UV-dependent photo-crosslinking by an Ap4A probe in Escherichia coli lysate

Ap4A is a stress-associated nucleotide made by aminoacyl-tRNA synthetases and found in bacteria and eukaryotes. A tagged, non-hydrolysable Ap4A analog carrying a diazirine was incubated with E. coli lysate and either exposed to 365 nm UV light, which activates the diazirine to form covalent bonds with nearby proteins, or kept in the dark. Both samples were then enriched on streptavidin and eluted with biotin, so the comparison shows proteins whose capture depends on photo-crosslinking.

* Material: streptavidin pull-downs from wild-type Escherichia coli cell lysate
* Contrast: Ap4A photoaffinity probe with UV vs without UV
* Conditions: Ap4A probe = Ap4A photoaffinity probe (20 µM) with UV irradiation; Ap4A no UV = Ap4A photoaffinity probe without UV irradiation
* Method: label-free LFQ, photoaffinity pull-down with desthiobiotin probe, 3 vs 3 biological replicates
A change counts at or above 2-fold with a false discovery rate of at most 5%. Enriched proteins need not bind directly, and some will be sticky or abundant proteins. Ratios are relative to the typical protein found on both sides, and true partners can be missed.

Of 186 proteins compared, 32 were enriched.

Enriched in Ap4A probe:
Acetyl-coenzyme A synthetase (acs): 150-fold; Bifunctional protein FolD (folD): 140-fold; Acetate kinase (ackA): 110-fold; Threonine--tRNA ligase (thrS): 71-fold; 2-dehydro-3-deoxygluconokinase (kdgK): 38-fold; Aminopeptidase N (pepN): 25-fold; Glucosamine-6-phosphate deaminase (nagB): 24-fold; NADP-dependent malic enzyme (maeB): 21-fold; GMP synthase [glutamine-hydrolyzing] (guaA): 20-fold; Aminomethyltransferase (gcvT): 17-fold.
Adenylosuccinate synthetase (purA): 16-fold; Pyruvate kinase II (pykA): 14-fold; Phosphopentomutase (deoB): 13-fold; L-threonine 3-dehydrogenase (tdh): 13-fold; Quinone oxidoreductase 1 (qorA): 13-fold; UDP-galactopyranose mutase (glf): 12-fold; Malate dehydrogenase (mdh): 11-fold; Phosphoglycerate kinase (pgk): 9.9-fold; NADPH-dependent curcumin reductase (curA): 9.7-fold; Xaa-Pro dipeptidase (pepQ): 9.2-fold.
Nitrogen regulatory protein P-II 1 (glnB): 7.2-fold; Dihydrolipoyllysine-residue succinyltransferase component of 2-oxoglutarate dehydrogenase complex (sucB): 6.9-fold; DNA gyrase subunit A (gyrA): 6.2-fold; Tryptophanase (tnaA): 5.9-fold; Bacterial non-heme ferritin (ftnA): 4.4-fold; Molybdenum cofactor biosynthesis protein B (moaB): 3.8-fold; Uridine phosphorylase (udp): 3.7-fold.

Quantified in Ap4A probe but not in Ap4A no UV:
Alkyl hydroperoxide reductase subunit F (ahpF): 3/3 replicates; 2-hydroxy-3-oxopropionate reductase (garR): 3/3 replicates; Altronate oxidoreductase (uxaB): 3/3 replicates; Protein YhjJ (yhjJ): 3/3 replicates; Deoxyuridine 5'-triphosphate nucleotidohydrolase (dut): 3/3 replicates.

Proteins enriched with UV include ATP- or GTP-consuming enzymes such as acetyl-CoA synthetase, acetate kinase, threonyl-tRNA synthetase, adenylosuccinate synthetase and GMP synthase, along with the nitrogen regulatory protein P-II 1, which binds ATP. Enrichment that needs UV but has not been tested against competition can still include proteins labeled nonspecifically.